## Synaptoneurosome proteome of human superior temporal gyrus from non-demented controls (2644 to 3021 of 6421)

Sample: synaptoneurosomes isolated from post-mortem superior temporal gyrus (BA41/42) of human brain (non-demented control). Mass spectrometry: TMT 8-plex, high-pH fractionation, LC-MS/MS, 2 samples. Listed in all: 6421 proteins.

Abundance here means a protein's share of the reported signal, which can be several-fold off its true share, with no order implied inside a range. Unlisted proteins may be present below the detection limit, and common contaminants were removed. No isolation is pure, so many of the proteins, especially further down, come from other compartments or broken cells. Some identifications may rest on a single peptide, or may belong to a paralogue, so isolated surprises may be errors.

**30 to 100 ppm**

| gene | name | known location |
| --- | --- | --- |
| A8K5C2 | MTOR-associated protein MEAK7 |  |
| AACS | Acetoacetyl-CoA synthetase | cytoplasm and cytosol |
| AAMDC | Mth938 domain-containing protein | cytoplasm |
| ABCD2/ABCD1 | ATP-binding cassette sub-family D member 2 | peroxisome |
| ACADS | Short-chain specific acyl-CoA dehydrogenase, mitochondrial | mitochondrion |
| ACBD5 | Acyl-CoA-binding domain-containing protein 5 | peroxisome |
| ACSBG1 | Long-chain-fatty-acid--CoA ligase ACSBG1 | cytoplasm and cytoplasmic vesicle |
| ACSF2 | Medium-chain acyl-CoA ligase ACSF2, mitochondrial | mitochondrion |
| ADCY8 | Adenylate cyclase type 8 | cell membrane and basolateral cell membrane |
| ADGRB1 | Adhesion G protein-coupled receptor B1 | cell membrane and cell projection |
| ADK | Adenosine kinase | nucleus and cytoplasm |
| ADO | 2-aminoethanethiol dioxygenase |  |
| AFG1L | AFG1-like ATPase | mitochondrion |
| AGRN | Agrin | secreted and extracellular space |
| AHCYL2 | Adenosylhomocysteinase 3 | cytoplasm and microsome |
| AIMP2 | Aminoacyl tRNA synthase complex-interacting multifunctional protein 2 | cytoplasm and cytosol |
| AKAP5 | A-kinase anchor protein 5 | postsynaptic recycling endosome membrane and cell projection |
| ANAPC7 | Anaphase-promoting complex subunit 7 | cytoplasm and cytoskeleton |
| ANKIB1 | Ankyrin repeat and IBR domain-containing protein 1 |  |
| API5 | Apoptosis inhibitor 5 | nucleus and cytoplasm |
| APLP1 | Amyloid beta precursor like protein 1 | cell membrane and cytoplasm |
| APOA2 | Apolipoprotein A-II | secreted |
| APRT | Adenine phosphoribosyltransferase | cytoplasm |
| ARAP2 | Arf-GAP with Rho-GAP domain, ANK repeat and PH domain-containing protein 2 | cytoplasm |
| ARFIP2 | Arfaptin-2 | Golgi |
| ARHGDIB | Rho GDP-dissociation inhibitor 2 | cytoplasm and cytosol |
| ARIH1 | E3 ubiquitin-protein ligase ARIH1 | cytoplasm and nucleus |
| ARL15 | ADP-ribosylation factor-like protein 15 |  |
| ARL6 | ADP-ribosylation factor-like protein 6 | cell projection and cilium membrane |
| ARMT1 | Damage-control phosphatase ARMT1 |  |
| ATCAY | Caytaxin | cell projection and axon |
| ATL3 | Atlastin-3 | endoplasmic reticulum |
| B4DYX2 | cDNA FLJ51404, highly similar to Netrin receptor DCC |  |
| B4GAT1 | Beta-1,4-glucuronyltransferase 1 | Golgi |
| BABAM1 | BRISC and BRCA1-A complex member 1 | cytoplasm and nucleus |
| BBOX1 | Gamma-butyrobetaine dioxygenase | cytoplasm |
| BCKDK | Branched-chain alpha-ketoacid dehydrogenase kinase | mitochondrion |
| BLMH | Bleomycin hydrolase | cytoplasm and cytoplasmic granule |
| BLOC1S1 | Biogenesis of lysosome-related organelles complex 1 subunit 1 | mitochondrion and cytoplasm |
| BMERB1 | bMERB domain-containing protein 1 |  |
| BRINP1 | BMP/retinoic acid-inducible neural-specific protein 1 | cytoplasm |
| C2CD4C | C2 calcium-dependent domain-containing protein 4C |  |
| C7orf25 | UPF0415 protein C7orf25 |  |
| CABLES1 | CDK5 and ABL1 enzyme substrate 1 | nucleus and cytoplasm |
| CABP1 | Calcium-binding protein 1 | cytoplasm and cytoskeleton |
| CACNG8 | Voltage-dependent calcium channel gamma-8 subunit | cell membrane and postsynaptic density membrane |
| CBX3 | Chromobox protein homolog 3 | nucleus |
| CCAR2 | Cell cycle and apoptosis regulator protein 2 | nucleus and cytoplasm |
| CCDC127 | Coiled-coil domain-containing protein 127 |  |
| CCDC162P | Coiled-coil domain-containing protein 162 |  |
| CCDC22 | Coiled-coil domain-containing protein 22 | endosome and cytoplasm |
| CD44 | CD44 antigen | cell membrane and cell projection |
| CD82 | CD82 antigen | cell membrane and cytoplasmic vesicle |
| CDC42EP1 | Cdc42 effector protein 1 | endomembrane system and cytoplasm |
| CDH11 | Cadherin-11 | cell membrane |
| CDH18 | Cadherin-18 | cell membrane |
| CDH20 | Cadherin-20 | cell membrane |
| CDH8 | Cadherin-8 | cell membrane |
| CDIP1 | Cell death-inducing p53-target protein 1 | late endosome membrane and lysosome |
| CDK14 | Cyclin-dependent kinase 14 | cell membrane and cytoplasm |
| CENPF | Centromere protein F | cytoplasm and perinuclear region |
| CERT1 | Ceramide transfer protein | cytoplasm and Golgi |
| CGN | Cingulin | cell junction and tight junction |
| CHCHD4 | Mitochondrial intermembrane space import and assembly protein 40 | mitochondrion |
| CHML | Rab proteins geranylgeranyltransferase component A 2 | cytoplasm and cytosol |
| CHMP1B | Charged multivesicular body protein 1b | cytoplasm and cytosol |
| CHMP7 | Charged multivesicular body protein 7 | cytoplasm and nucleus |
| CLCC1 | Chloride channel CLIC-like protein 1 | endoplasmic reticulum |
| CLCN3 | H(+)/Cl(-) exchange transporter 3 | early endosome membrane and late endosome membrane |
| CLEC2L | C-type lectin domain family 2 member L | membrane |
| CLPX | ATP-dependent clpX-like chaperone, mitochondrial | mitochondrion |
| CLSTN3 | Calsyntenin-3 | postsynaptic cell membrane and endoplasmic reticulum |
| CMC2 | COX assembly mitochondrial protein 2 homolog | mitochondrion |
| CNBP | CCHC-type zinc finger nucleic acid binding protein | nucleus and cytoplasm |
| CNNM1 | Metal transporter CNNM1 | cell membrane |
| CNTFR | Ciliary neurotrophic factor receptor subunit alpha | cell membrane |
| CNTNAP4 | Contactin-associated protein-like 4 | presynaptic cell membrane |
| COA5 | Cytochrome c oxidase assembly factor 5 |  |
| COMMD4 | COMM domain-containing protein 4 | cytoplasm and nucleus |
| COMMD5 | COMM domain-containing protein 5 | cytoplasm and nucleus |
| COPS6 | COP9 signalosome complex subunit 6 | nucleus and cytoplasm |
| COPS7B | COP9 signalosome complex subunit 7b | cytoplasm and nucleus |
| COPZ1 | Coatomer subunit zeta-1 | cytoplasm and Golgi |
| COQ10B | Coenzyme Q-binding protein COQ10 homolog B, mitochondrial | mitochondrion |
| COQ8A | Atypical kinase COQ8A, mitochondrial | mitochondrion |
| CPNE2 | Copine-2 | cytoplasm and nucleus |
| CPNE9 | Copine-9 |  |
| CPOX | Oxygen-dependent coproporphyrinogen-III oxidase, mitochondrial | mitochondrion |
| CRYZL1 | Quinone oxidoreductase-like protein 1 | early endosome |
| CSNK1A1 | Casein kinase I isoform alpha | cytoplasm and cytoskeleton |
| CSNK2A2 | Casein kinase II subunit alpha' | nucleus and cytoplasm |
| CTNNA3 | Catenin (Cadherin-associated protein), alpha 3, isoform CRA_a |  |
| CTPS2 | CTP synthase 2 |  |
| CYTH1 | Cytohesin-1 | cell membrane and cytoplasm |
| DARS2 | Aspartate--tRNA ligase, mitochondrial | mitochondrion |
| DDHD1 | Phospholipase DDHD1 | cytoplasm |
| DDI2 | Protein DDI1 homolog 2 | cytoplasm and cytosol |
| DDOST | Dolichyl-diphosphooligosaccharide--protein glycosyltransferase 48 kDa subunit | endoplasmic reticulum |
| DENND4B | DENN domain-containing protein 4B | Golgi |
| DHX9 | ATP-dependent RNA helicase A | nucleus and nucleoplasm |
| DNAJC3 | DnaJ homolog subfamily C member 3 | endoplasmic reticulum |
| DRG1 | Developmentally-regulated GTP-binding protein 1 | nucleus and cytoplasm |
| EFNB2 | Ephrin-B2 | cell membrane and cell junction |
| EFTUD2 | 116 kDa U5 small nuclear ribonucleoprotein component | nucleus |
| EGLN1 | Egl nine homolog 1 | cytoplasm and nucleus |
| EIF1AX/EIF1AY | Eukaryotic translation initiation factor 1A, X-chromosomal | cytoplasm |
| EIF2B1 | Translation initiation factor eIF2B subunit alpha | cytoplasm and cytosol |
| EIF3D | Eukaryotic translation initiation factor 3 subunit D | cytoplasm |
| EIF4E | Eukaryotic translation initiation factor 4E | cytoplasm and p-body |
| EIF5B | Eukaryotic translation initiation factor 5B | cytoplasm |
| EMC1 | ER membrane protein complex subunit 1 | endoplasmic reticulum |
| EML1 | Echinoderm microtubule-associated protein-like 1 | cytoplasm and perinuclear region |
| EML6 | Echinoderm microtubule-associated protein-like 6 | cytoplasm and cytoskeleton |
| ENAH | Protein enabled homolog | cytoplasm and cytoskeleton |
| EPB41 | Protein 4.1 | cytoplasm and cytoskeleton |
| EPHA7 | Ephrin type-A receptor 7 | cell membrane |
| ERBB4 | Receptor tyrosine-protein kinase erbB-4 | cell membrane and nucleus |
| ERI3 | ERI1 exoribonuclease 3 |  |
| F8WCQ4 | Presenilin associated rhomboid like |  |
| FAH | Fumarylacetoacetase |  |
| FAM177A1 | Protein FAM177A1 |  |
| FAM210A | Protein FAM210A | membrane and mitochondrion |
| FAM98A | Protein FAM98A |  |
| FAS | Tumor necrosis factor receptor superfamily member 6 | cell membrane and membrane raft |
| FCSK | L-fucose kinase |  |
| FHIP2A | FHF complex subunit HOOK interacting protein 2A |  |
| FRMD4A | FERM domain-containing protein 4A | cytoplasm and cytoskeleton |
| FRMD5 | FERM domain-containing protein 5 | membrane and cell junction |
| FRMPD4 | FERM and PDZ domain-containing protein 4 | cell projection and dendritic spine |
| GABRA3 | Gamma-aminobutyric acid receptor subunit alpha-3 | postsynaptic cell membrane and cell membrane |
| GGA1 | ADP-ribosylation factor-binding protein GGA1 | Golgi and endosome membrane |
| GHITM | Growth hormone-inducible transmembrane protein | mitochondrion |
| GIPC1 | PDZ domain-containing protein GIPC1 | cytoplasm and membrane |
| GNA12 | Guanine nucleotide-binding protein subunit alpha-12 | cell membrane and lateral cell membrane |
| GNAI3 | Guanine nucleotide-binding protein G(i) subunit alpha-3 | cytoplasm and cell membrane |
| GNAL | Guanine nucleotide-binding protein G(olf) subunit alpha | cell membrane |
| GNPAT | Dihydroxyacetone phosphate acyltransferase | peroxisome |
| GOLGA7 | Golgin subfamily A member 7 | Golgi |
| GOLGB1 | Golgin subfamily B member 1 | Golgi |
| GPCPD1 | Glycerophosphocholine phosphodiesterase GPCPD1 | cytoplasm and cytosol |
| GPR37L1 | G-protein coupled receptor 37-like 1 | cell membrane and cell projection |
| GRIK2 | Glutamate receptor ionotropic, kainate 2 | cell membrane and postsynaptic cell membrane |
| GRSF1 | G-rich sequence factor 1 | mitochondrion and cytoplasm |
| GTPBP1 | GTP-binding protein 1 | cytoplasm |
| H4C1 | Histone H4 | nucleus and chromosome |
| HARS2 | Histidine--tRNA ligase, mitochondrial | mitochondrion |
| HCLS1 | Hematopoietic lineage cell-specific protein | membrane and cytoplasm |
| HDAC11 | Histone deacetylase 11 | nucleus |
| HDAC5 | Histone deacetylase 5 | nucleus and cytoplasm |
| HDHD2 | Haloacid dehalogenase-like hydrolase domain-containing protein 2 |  |
| HEXB | Beta-hexosaminidase subunit beta | lysosome and cytoplasmic vesicle |
| HID1 | Protein HID1 | cytoplasm and Golgi |
| HIST1H2BC | HIST1H2BC protein |  |
| HM13 | Signal peptide peptidase | endoplasmic reticulum and membrane |
| HNMT | Histamine N-methyltransferase | cytoplasm |
| HNRNPH3 | Heterogeneous nuclear ribonucleoprotein H3 | nucleus |
| HTATIP2 | Protein HTATIP2 | cytoplasm |
| IDE | Insulin-degrading enzyme | cytoplasm and cytosol |
| IFIT1/IFIT1B | Antiviral innate immune response effector IFIT1 | cytoplasm |
| INSR | Insulin receptor | cell membrane and late endosome |
| IP6K1 | Inositol hexakisphosphate kinase 1 | cytoplasm and nucleus |
| ITCH | E3 ubiquitin-protein ligase Itchy homolog | cell membrane and cytoplasm |
| ITGA2 | Integrin alpha-2 | membrane |
| ITGA7 | Integrin alpha-7 | membrane |
| JAK1 | Tyrosine-protein kinase JAK1 | endomembrane system |
| JAKMIP1 | Janus kinase and microtubule-interacting protein 1 | cytoplasm and cytoskeleton |
| KATNAL1 | Katanin p60 ATPase-containing subunit A-like 1 | cytoplasm and cytoskeleton |
| KCNB1 | Potassium voltage-gated channel subfamily B member 1 | cell membrane and perikaryon |
| KCNH1 | Voltage-gated delayed rectifier potassium channel KCNH1 | cell membrane and nucleus |
| KCTD8 | BTB/POZ domain-containing protein KCTD8 | presynaptic cell membrane and postsynaptic cell membrane |
| KDSR | 3-ketodihydrosphingosine reductase | endoplasmic reticulum |
| KHDRBS3 | KH domain-containing, RNA-binding, signal transduction-associated protein 3 | nucleus |
| KIAA1549 | UPF0606 protein KIAA1549 | membrane and cell projection |
| KPNA6 | Importin subunit alpha-7 |  |
| KSR1 | Kinase suppressor of Ras 1 | cytoplasm and membrane |
| LAMP2 | Lysosome-associated membrane glycoprotein 2 | lysosome and endosome membrane |
| LEMD2 | LEM domain-containing protein 2 | nucleus and cytoplasm |
| LGI4 | Leucine-rich repeat LGI family member 4 | secreted |
| LRFN5 | Leucine-rich repeat and fibronectin type-III domain-containing protein 5 | membrane |
| LRRC15 | Leucine-rich repeat-containing protein 15 | cell membrane |
| LRRC8B | Volume-regulated anion channel subunit LRRC8B | cell membrane and endoplasmic reticulum |
| LYPLA1 | Acyl-protein thioesterase 1 | cytoplasm and cell membrane |
| LZIC | Protein LZIC |  |
| MAP2K7 | Dual specificity mitogen-activated protein kinase kinase 7 | nucleus and cytoplasm |
| MAP4K4 | Mitogen-activated protein kinase kinase kinase kinase 4 | cytoplasm |
| MARK4 | MAP/microtubule affinity-regulating kinase 4 | cytoplasm and cytoskeleton |
| MCAT | Malonyl-CoA-acyl carrier protein transacylase, mitochondrial | mitochondrion |
| MCUR1 | Mitochondrial calcium uniporter regulator 1 | mitochondrion |
| MESD | LRP chaperone MESD | endoplasmic reticulum |
| METAP1 | Methionine aminopeptidase 1 | cytoplasm |
| MINDY1 | Ubiquitin carboxyl-terminal hydrolase MINDY-1 |  |
| MLF2 | Myeloid leukemia factor 2 | cytoplasm and nucleus |
| MMAA | Methylmalonic aciduria type A protein, mitochondrial | mitochondrion and cytoplasm |
| MOGS | Mannosyl-oligosaccharide glucosidase | endoplasmic reticulum |
| MPC2 | Mitochondrial pyruvate carrier 2 | mitochondrion |
| MPST | 3-mercaptopyruvate sulfurtransferase | cytoplasm and mitochondrion |
| MRPL15 | Large ribosomal subunit protein uL15m | mitochondrion |
| MRPL45 | Large ribosomal subunit protein mL45 | mitochondrion |
| MRPL58 | Large ribosomal subunit protein mL62 | mitochondrion |
| MRPS12 | Small ribosomal subunit protein uS12m | mitochondrion |
| MRPS18B | Small ribosomal subunit protein mS40 | mitochondrion |
| MRPS23 | Small ribosomal subunit protein mS23 | mitochondrion |
| MRPS30 | Large ribosomal subunit protein mL65 | mitochondrion |
| MRPS5 | Small ribosomal subunit protein uS5m | mitochondrion |
| MSRA | Mitochondrial peptide methionine sulfoxide reductase | mitochondrion and cytoplasm |
| MSRB2 | Methionine-R-sulfoxide reductase B2, mitochondrial | mitochondrion |
| MT3 | Metallothionein-3 |  |
| MTAP | S-methyl-5'-thioadenosine phosphorylase | cytoplasm and nucleus |
| MTMR6 | Phosphatidylinositol-3,5-bisphosphate 3-phosphatase MTMR6 | cytoplasm and endoplasmic reticulum |
| MTPN | Myotrophin | cytoplasm and nucleus |
| MVD | Diphosphomevalonate decarboxylase | cytoplasm |
| MVK | Mevalonate kinase | cytoplasm and peroxisome |
| MXRA7 | Matrix-remodeling-associated protein 7 | membrane |
| MYADM | Myeloid-associated differentiation marker | membrane |
| MYDGF | Myeloid-derived growth factor | secreted and endoplasmic reticulum |
| NARS2 | Asparaginyl-tRNA synthetase | mitochondrion |
| NCLN | BOS complex subunit NCLN | endoplasmic reticulum |
| NDE1 | NudE neurodevelopment protein 1 isoform A |  |
| NDUFA11 | NADH dehydrogenase [ubiquinone] 1 alpha subcomplex subunit 11 | mitochondrion |
| NDUFAF1 | Complex I intermediate-associated protein 30, mitochondrial | mitochondrion |
| NDUFAF5 | Arginine-hydroxylase NDUFAF5, mitochondrial | mitochondrion |
| NDUFAF7 | Protein arginine methyltransferase NDUFAF7, mitochondrial | mitochondrion |
| NDUFB1 | NADH dehydrogenase [ubiquinone] 1 beta subcomplex subunit 1 | mitochondrion |
| NECAB1 | N-terminal EF-hand calcium-binding protein 1 | cytoplasm |
| NELL2 | Protein kinase C-binding protein NELL2 | secreted |
| NENF | Neudesin | secreted and extracellular space |
| NISCH | Nischarin | cell membrane and cytoplasm |
| NLGN3 | Neuroligin-3 | cell membrane and synapse |
| NMRAL1 | NmrA-like family domain-containing protein 1 | cytoplasm and perinuclear region |
| NWD2 | NACHT and WD repeat domain-containing protein 2 |  |
| OLFM3 | Noelin-3 | secreted and synapse |
| OPA3 | Optic atrophy 3 protein | mitochondrion |
| OSBPL2 | Oxysterol-binding protein-related protein 2 | cytoplasm and cytosol |
| OSBPL9 | Oxysterol-binding protein-related protein 9 | late endosome membrane and Golgi |
| OSTF1 | Osteoclast-stimulating factor 1 | cytoplasm |
| PAFAH1B3 | Platelet-activating factor acetylhydrolase IB subunit alpha1 | cytoplasm |
| PCDH10 | Protocadherin-10 | cell membrane |
| PDE12 | 2',5'-phosphodiesterase 12 | mitochondrion |
| PDE4D | 3',5'-cyclic-AMP phosphodiesterase 4D | apical cell membrane and cytoplasm |
| PDP1 | [Pyruvate dehydrogenase [acetyl-transferring]]-phosphatase 1, mitochondrial | mitochondrion |
| PDPR | Pyruvate dehydrogenase phosphatase regulatory subunit, mitochondrial | mitochondrion |
| PELO | Protein pelota homolog | cytoplasm |
| PEX11B | Peroxisomal membrane protein 11B | peroxisome |
| PGRMC2 | Membrane-associated progesterone receptor component 2 | membrane and nucleus |
| PHLDA3 | Pleckstrin homology-like domain family A member 3 | cytoplasm and membrane |
| PHLDB1 | Pleckstrin homology-like domain family B member 1 |  |
| PISD | Phosphatidylserine decarboxylase proenzyme, mitochondrial | mitochondrion and cytoplasm |
| PITPNM2 | Membrane-associated phosphatidylinositol transfer protein 2 | endomembrane system |
| PKP1 | Plakophilin-1 | cell junction and desmosome |
| PLAAT3 | Phospholipase A and acyltransferase 3 | cell membrane and cytoplasm |
| PLCH2 | 1-phosphatidylinositol 4,5-bisphosphate phosphodiesterase eta-2 | cytoplasm and cell membrane |
| PLPP1 | Phospholipid phosphatase 1 | cell membrane and apical cell membrane |
| PMVK | Phosphomevalonate kinase | cytoplasm and cytosol |
| POMGNT2 | Protein O-linked-mannose beta-1,4-N-acetylglucosaminyltransferase 2 | endoplasmic reticulum |
| POTEE/POTEF | POTE ankyrin domain family member E |  |
| PPFIA1 | Liprin-alpha-1 | cytoplasm and cell cortex |
| PPM1F | Protein phosphatase 1F |  |
| PPP1R12C | Protein phosphatase 1 regulatory subunit 12C | cytoplasm and cytoskeleton |
| PPP2R5A | Serine/threonine-protein phosphatase 2A 56 kDa regulatory subunit alpha isoform | cytoplasm and nucleus |
| PPP3CC | Serine/threonine-protein phosphatase 2B catalytic subunit gamma isoform | mitochondrion |
| PPP6R3 | Serine/threonine-protein phosphatase 6 regulatory subunit 3 | cytoplasm and nucleus |
| PTBP2 | Polypyrimidine tract-binding protein 2 | nucleus |
| PTMA | Prothymosin alpha |  |
| PTMS | Parathymosin |  |
| PTP4A1 | Protein tyrosine phosphatase type IVA 1 | cell membrane and early endosome |
| PTPMT1 | Phosphatidylglycerophosphatase and protein-tyrosine phosphatase 1 | mitochondrion |
| PTPN1 | Tyrosine-protein phosphatase non-receptor type 1 | endoplasmic reticulum |
| PTPRK | Receptor-type tyrosine-protein phosphatase kappa | cell junction and adherens junction |
| PXK | PX domain-containing protein kinase-like protein | cytoplasm and cell membrane |
| Q14007 | C-has/bas p21 protein |  |
| Q6N092 | cDNA FLJ41552 fis, clone COLON2004478, highly similar to Protein Tro alpha1 H,myeloma |  |
| RAB30 | Ras-related protein Rab-30 | membrane and Golgi |
| RAB33A | Ras-related protein Rab-33A | cell membrane |
| RAB4A | Ras-related protein Rab-4A | membrane and cytoplasm |
| RABL3 | Rab-like protein 3 |  |
| RAE1 | mRNA export factor RAE1 | cytoplasm and nucleus |
| RALB | Ras-related protein Ral-B | cell membrane and midbody |
| RANBP9 | Ran-binding protein 9 | cytoplasm and nucleus |
| RAPH1 | Ras-associated and pleckstrin homology domains-containing protein 1 | cell membrane and cell projection |
| REEP1 | Receptor expression-enhancing protein 1 | membrane and mitochondrion |
| RGN | Regucalcin | cytoplasm |
| RGS14 | Regulator of G-protein signaling 14 | nucleus and pml body |
| RGS17 | Regulator of G-protein signaling 17 | membrane and synapse |
| RGS6 | Regulator of G-protein signaling 6 | cytoplasm and cytosol |
| RLBP1 | Retinaldehyde-binding protein 1 | cytoplasm |
| RNF123 | E3 ubiquitin-protein ligase RNF123 | cytoplasm |
| RNF214 | RING finger protein 214 |  |
| RO60 | RNA-binding protein RO60 | cytoplasm |
| RPA1 | Replication protein A 70 kDa DNA-binding subunit | nucleus and pml body |
| RPL18A | Large ribosomal subunit protein eL20 | cytoplasm |
| RPL19 | Large ribosomal subunit protein eL19 | cytoplasm |
| RPL35 | Large ribosomal subunit protein uL29 | cytoplasm |
| RPL36 | Large ribosomal subunit protein eL36 | cytoplasm and cytosol |
| RPS14 | Small ribosomal subunit protein uS11 | cytoplasm and nucleus |
| RPS28 | Small ribosomal subunit protein eS28 | cytoplasm and cytosol |
| RPS6 | Small ribosomal subunit protein eS6 | cytoplasm and nucleus |
| RPTOR | Regulatory-associated protein of mTOR | lysosome and cytoplasm |
| RRAS | Ras-related protein R-Ras | cell membrane |
| RTCA | RNA 3'-terminal phosphate cyclase | nucleus and nucleoplasm |
| RTN4IP1 | NAD(P)H oxidoreductase RTN4IP1, mitochondrial | mitochondrion |
| RTN4R | Reticulon-4 receptor | cell membrane and membrane raft |
| RUNDC3A | RUN domain-containing protein 3A |  |
| SCN4B | Sodium channel regulatory subunit beta-4 | cell membrane |
| SEC14L2 | SEC14-like protein 2 | cytoplasm and nucleus |
| SERINC1 | Serine incorporator 1 | endoplasmic reticulum |
| SERPINI1 | Neuroserpin | secreted and cytoplasmic vesicle |
| SFXN4 | Sideroflexin-4 | mitochondrion |
| SIK3 | Serine/threonine-protein kinase SIK3 | cytoplasm |
| SIRT5 | NAD-dependent protein deacylase sirtuin-5, mitochondrial | mitochondrion and cytoplasm |
| SKIC2 | Superkiller complex protein 2 | nucleus and cytoplasm |
| SKIC8 | Superkiller complex protein 8 | nucleus and cytoplasm |
| SLC22A17 | Solute carrier family 22 member 17 | cell membrane and vacuole |
| SLC25A46 | Mitochondrial outer membrane protein SLC25A46 | mitochondrion |
| SLC39A10 | Zinc transporter ZIP10 | cell membrane and apical cell membrane |
| SLC6A11/SLC6A13 | Sodium- and chloride-dependent GABA transporter 3 | cell membrane |
| SLC7A11 | Cystine/glutamate transporter | cell membrane and cell projection |
| SLC9A6 | Sodium/hydrogen exchanger 6 | endosome membrane and recycling endosome membrane |
| SMAP2 | Stromal membrane-associated protein 2 | cytoplasm |
| SNAP29 | Synaptosomal-associated protein 29 | cytoplasm and Golgi |
| SNRPB2 | U2 small nuclear ribonucleoprotein B'' | nucleus |
| SPCS2 | Signal peptidase complex subunit 2 | endoplasmic reticulum |
| SPIRE1 | Protein spire homolog 1 | cytoplasm and cytoskeleton |
| SPRED1 | Sprouty-related, EVH1 domain-containing protein 1 | cell membrane and membrane |
| SQOR | Sulfide:quinone oxidoreductase, mitochondrial | mitochondrion |
| SRR | Serine racemase |  |
| STAT5B | Signal transducer and activator of transcription 5B | cytoplasm and nucleus |
| STK32C | Serine/threonine-protein kinase 32C |  |
| STS | Steryl-sulfatase | cytoplasmic vesicle and secretory vesicle |
| STX16 | Syntaxin-16 | Golgi and cytoplasm |
| STX5 | Syntaxin-5 | endoplasmic reticulum and Golgi |
| SUOX | Sulfite oxidase, mitochondrial | mitochondrion |
| SV2C | Synaptic vesicle glycoprotein 2C | cytoplasmic vesicle and secretory vesicle |
| SVIP/CCDC194 | Small VCP/p97-interacting protein | membrane and smooth endoplasmic reticulum membrane |
| SYNJ2 | Synaptojanin-2 | cytoplasm and cell membrane |
| SYNJ2BP-COX16 | SYNJ2BP-COX16 readthrough |  |
| TAMM41 | Phosphatidate cytidylyltransferase, mitochondrial | mitochondrion |
| TBC1D1 | TBC1 domain family member 1 | nucleus |
| TBC1D5 | TBC1 domain family member 5 | endosome membrane and cytoplasmic vesicle |
| TBCK | TBC domain-containing protein kinase-like protein | cytoplasm and cytoskeleton |
| TCP11L1 | T-complex protein 11-like protein 1 |  |
| TDRKH | Tudor and KH domain-containing protein | cytoplasm and mitochondrion |
| TESC | Calcineurin B homologous protein 3 | nucleus and cytoplasm |
| TIMM8B | Mitochondrial import inner membrane translocase subunit Tim8 B | mitochondrion |
| TMCC1 | Transmembrane and coiled-coil domains protein 1 | endoplasmic reticulum |
| TMEM132A | Transmembrane protein 132A | Golgi and endoplasmic reticulum |
| TMEM35A | Novel acetylcholine receptor chaperone | peroxisome and cytoplasmic vesicle |
| TMPO | Lamina-associated polypeptide 2, isoforms beta/gamma | nucleus and cytoplasm |
| TMTC3 | Protein O-mannosyl-transferase TMTC3 | membrane and endoplasmic reticulum |
| TMX4 | Thioredoxin-related transmembrane protein 4 | nucleus and endoplasmic reticulum |
| TOMM40L | Mitochondrial import receptor subunit TOM40B | mitochondrion |
| TOMM5 | Mitochondrial import receptor subunit TOM5 homolog | mitochondrion |
| TOP2B | DNA topoisomerase 2-beta | nucleus and nucleolus |
| TRAPPC1 | Trafficking protein particle complex subunit 1 | Golgi and endoplasmic reticulum |
| TRAPPC6B | Trafficking protein particle complex subunit 6B | Golgi and endoplasmic reticulum |
| TRIM25 | E3 ubiquitin/ISG15 ligase TRIM25 | cytoplasm and stress granule |
| TRNT1 | CCA tRNA nucleotidyltransferase 1, mitochondrial | mitochondrion and cytoplasm |
| TSNAX | Translin-associated protein X | cytoplasm and perinuclear region |
| TSPAN15 | Tetraspanin-15 | cell membrane and late endosome membrane |
| TTC19 | Tetratricopeptide repeat protein 19, mitochondrial | mitochondrion |
| TTYH2 | Protein tweety homolog 2 | cell membrane |
| TUBB2B | Tubulin beta-2B chain | cytoplasm and cytoskeleton |
| TUBGCP3 | Gamma-tubulin complex component 3 | cytoplasm and cytoskeleton |
| TXLNA | Alpha-taxilin |  |
| TXNRD1 | Thioredoxin reductase 1, cytoplasmic | cytoplasm and nucleus |
| TYRO3 | Tyrosine-protein kinase receptor TYRO3 | cell membrane |
| UBE2L3 | Ubiquitin-conjugating enzyme E2 L3 | nucleus and cytoplasm |
| UBE4B | Ubiquitin conjugation factor E4 B | cytoplasm and nucleus |
| UBL4A | Ubiquitin-like protein 4A | cytoplasm and cytosol |
| UFM1 | Ubiquitin-fold modifier 1 | nucleus and cytoplasm |
| ULK3 | Serine/threonine-protein kinase ULK3 | cytoplasm |
| UMPS | Uridine 5'-monophosphate synthase |  |
| UNC5A | Netrin receptor UNC5A | cell membrane and membrane raft |
| UPF2 | Regulator of nonsense transcripts 2 | cytoplasm and perinuclear region |
| UQCC2 | Ubiquinol-cytochrome c reductase complex assembly factor 2 | mitochondrion |
| USP12 | Ubiquitin carboxyl-terminal hydrolase 12 | nucleus and cytoplasm |
| WIPF2 | WAS/WASL-interacting protein family member 2 | cytoplasm and cytoskeleton |
| YME1L1 | ATP-dependent zinc metalloprotease YME1L1 | mitochondrion |
| ZDHHC5 | Palmitoyltransferase ZDHHC5 | cell membrane and synapse |